== ansB, Glutaminase-asparaginase in Pseudomonas putida ==

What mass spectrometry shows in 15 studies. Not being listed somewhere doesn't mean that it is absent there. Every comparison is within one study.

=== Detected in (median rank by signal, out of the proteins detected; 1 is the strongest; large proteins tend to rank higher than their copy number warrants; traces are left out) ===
- cultured cells [#290 of 2000 (15 studies, middle half 170 to 400)]

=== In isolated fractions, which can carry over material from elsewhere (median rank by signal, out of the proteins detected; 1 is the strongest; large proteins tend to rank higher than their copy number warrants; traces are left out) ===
- cultured cells, culture medium [#130 of 470 (1 study)]

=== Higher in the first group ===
- engineered Pseudomonas putida KT2440 strain 2162 cells | gacA deletion vs parent strain | 1.6× (n=4)
- Pseudomonas putida KT2440 strain HGL0496 cultured in M9 glucose medium | isoprenol vs no isoprenol | 4.4× (n=3)
- Pseudomonas putida KT2440 strain HGL0500 cultured in M9 glucose medium | isoprenol vs no isoprenol | 9.9× (n=3)
- Pseudomonas putida KT2440 strain HGL0638 cultured in M9 glucose medium | isoprenol vs no isoprenol | 3.1× (n=3)
- Pseudomonas putida KT2440 wild-type strain cultures | acetate vs glucose as carbon source | 3× (n=3)
- cells of engineered Pseudomonas putida KT2440 strains | high sugar mixture vs glucose minimal medium, evolved strain LSM1 | 2.6× (n=4)
- Pseudomonas putida KT2440 wild-type cells carrying plasmid pTE518 | 2 g/L isoprenol vs glucose | 1.5× (n=2)
- Pseudomonas putida KT2440 carrying an empty vector | 1 g/L isoprenol vs no isoprenol | 1.8× (n=4)
- Pseudomonas putida KT2440 isoprenol-producing CRISPRi strains | CRISPRi of PP_0813, PP_0815, PP_1317 vs control strain | 1.9× (n=3)
- Pseudomonas putida KT2440 CRISPRi strains engineered for isoprenol production | CRISPRi PP_0368+PP_0528+PP_0812 vs control strain | 1.6× (n=3)
- Pseudomonas putida KT2440 CRISPRi strains engineered for isoprenol production | CRISPRi PP_0368+PP_0751+PP_0812+PP_0815 vs control strain | 2.1× (n=3)
- Pseudomonas putida KT2440 CRISPRi strains engineered for isoprenol production | CRISPRi PP_0368+PP_0812+PP_0813+PP_0815 vs control strain | 2.4× (n=3)
- Pseudomonas putida KT2440 CRISPRi strains engineered for isoprenol production | CRISPRi PP_0368+PP_0812+PP_0814 vs control strain | 1.7× (n=3); this study has 9 more such comparisons
- rhamnolipid-producing Pseudomonas putida JAG1 (KT2440 derivative) cells grown in M9 mineral medium | acetate vs glucose as sole carbon source | 1.9× (n=5)

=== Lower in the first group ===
- engineered Pseudomonas putida KT2440 strain grown in M9 minimal medium | L-malate added to D-alanine vs D-alanine alone | 2.3× (n=3)
- Pseudomonas putida KT2440 engineered strain 2595 | 48 h vs 8 h in deepwell plates | 1.9× (n=3)
- Pseudomonas putida KT2440 engineered strain 2595 | 48 h vs 8 h in tubes | 1.6× (n=3)
- Pseudomonas putida KT2440 CRISPRi strains engineered for isoprenol production | CRISPRi PP_0368+PP_0437 vs control strain | 1.6× (n=3)
- Pseudomonas putida KT2440 cells | 50 uM PQQ vs DMSO, start-phase culture | 1.5× (n=4)
- genome-reduced Pseudomonas putida KT2440 SEM1.4 cells grown on acetate minimal medium | acetate-evolved clone vs parental strain, both grown in 100 mM acetate | 3.8× (n=4)